== RNA 3'-terminal phosphate cyclase-like protein, putative (PF3D7_1471000), Plasmodium falciparum [Q8I717] ==

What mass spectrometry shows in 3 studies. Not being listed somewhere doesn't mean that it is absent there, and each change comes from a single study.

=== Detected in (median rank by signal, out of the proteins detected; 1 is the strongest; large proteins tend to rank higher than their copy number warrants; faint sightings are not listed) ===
cultured cells | no. 1600 of 3800 (2 studies, 1300 to 1900)
gametocytes | no. 1800 of 4300 (1 study)
asexual blood stage (Plasmodium falciparum with Homo sapiens) | no. 3200 of 5900 (1 study)